# Macaca mulatta COL3A1, Collagen alpha-1(III) chain preproprotein

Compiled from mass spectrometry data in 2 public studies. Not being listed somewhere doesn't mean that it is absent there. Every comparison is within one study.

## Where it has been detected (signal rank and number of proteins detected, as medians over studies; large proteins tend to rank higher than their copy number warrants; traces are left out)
• cerebrospinal fluid [no. 220 of 750 (1 study)]

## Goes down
• gestation day 110 vs day 85 [albumin-depleted amniotic fluid from pregnant rhesus macaques]: 3.7x (n=7)
• gestation day 135 vs day 85 [albumin-depleted amniotic fluid from pregnant rhesus macaques]: 4.4x (n=7)